## Saccharomyces cerevisiae PSP1 (Protein PSP1) [P50896]

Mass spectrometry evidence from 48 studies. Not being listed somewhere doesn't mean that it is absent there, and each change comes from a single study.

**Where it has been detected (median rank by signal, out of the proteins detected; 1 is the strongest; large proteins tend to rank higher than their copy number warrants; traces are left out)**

  meiotic cells: rank 680 of 2600 (1 study)
  colonies: rank 1100 of 2500 (1 study)
  cultured cells: rank 2000 of 3800 (40 studies, middle half 1800 to 2100)

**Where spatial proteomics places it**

  cytosol: yeast cells

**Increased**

  10 h vs 0 h in sporulation medium [diploid SK1 budding yeast cells]: 2-fold (n=3)

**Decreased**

  46 °C for 30 min vs 25 °C [soluble fraction of Saccharomyces cerevisiae cultures]: quantified only in 25 °C (n=3)
  42 °C for 60 min vs 25 °C, Hsf1-depleted Msn2/4-deleted cells [Saccharomyces cerevisiae cells]: quantified only in Mutant soluble 25C (n=3)
  Hsf1 depletion with Msn2/Msn4 deletion vs wild type, at 42 °C for 60 min [Saccharomyces cerevisiae cells]: quantified only in WT soluble 42C (n=3)
  2 h recovery vs YPE growth, wild type [Saccharomyces cerevisiae cells]: 1.8-fold (n=3)

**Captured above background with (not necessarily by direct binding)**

  HA-PUB1 WT pull-down vs background control pull-down [anti-HA pull-downs from Saccharomyces cerevisiae cell lysates]: 4-fold (n=5)
  HA-PUB1 mutant N pull-down vs background control pull-down [anti-HA pull-downs from Saccharomyces cerevisiae cell lysates]: 2.6-fold (n=5)
  UV-crosslinked photoreactive cholesterol pull-down vs non-crosslinked control [cytosol fraction of Saccharomyces cerevisiae enriched for sterol-binding proteins, captured with photoreactive clickable cholesterol]: 2.3-fold (n=4)

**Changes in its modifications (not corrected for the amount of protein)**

  S238 phosphorylation (P50896): 8 days of starvation vs exponential growth, both untreated [Saccharomyces cerevisiae cells grown in SD medium]: 5-fold higher (n=3)
  S31 phosphorylation (P50896): 8 days of starvation vs exponential growth, both untreated [Saccharomyces cerevisiae cells grown in SD medium]: 2.7-fold higher (n=3)
  S34 phosphorylation (P50896): nocodazole mitotic arrest (90 min) vs early S-phase (30 min) after release from G1 [W303 Saccharomyces cerevisiae cells synchronized in G1 with alpha factor and released]: 1.3-fold lower (n=3)
  S34 phosphorylation (P50896): 8 days of starvation vs exponential growth, both untreated [Saccharomyces cerevisiae cells grown in SD medium]: 3.2-fold higher (n=3)
  S34 phosphorylation (P50896): nitrogen starvation vs exponential growth, wild type [Saccharomyces cerevisiae wild-type cells grown in synthetic dextrose complete medium]: 2.1-fold lower (n=6)
  S34 phosphorylation (P50896): starvation vs exponential growth [Saccharomyces cerevisiae BY4741 cells]: 31-fold higher (n=2)
  S520 phosphorylation (P50896): PKA inhibitor vs untreated, in exponential growth [Saccharomyces cerevisiae cells grown in SD medium]: 3.5-fold lower (n=3)
  S520 phosphorylation (P50896): heat shock vs exponential growth, both untreated [Saccharomyces cerevisiae cells grown in SD medium]: 1.7-fold lower (n=3)
  S69 phosphorylation (P50896): rapamycin for 1 h vs untreated, in npr1 deletion cells [Saccharomyces cerevisiae cells grown in synthetic dextrose complete medium]: 1.6-fold higher (n=3)
  S69 phosphorylation (P50896): nitrogen starvation vs exponential growth, wild type [Saccharomyces cerevisiae wild-type cells grown in synthetic dextrose complete medium]: 2-fold higher (n=6)
  S8 phosphorylation (P50896): nitrogen starvation vs exponential growth, wild type [Saccharomyces cerevisiae wild-type cells grown in synthetic dextrose complete medium]: 3.9-fold lower (n=6)
  T334 phosphorylation (P50896): starvation vs exponential growth [Saccharomyces cerevisiae BY4741 cells]: 2.5-fold higher (n=2)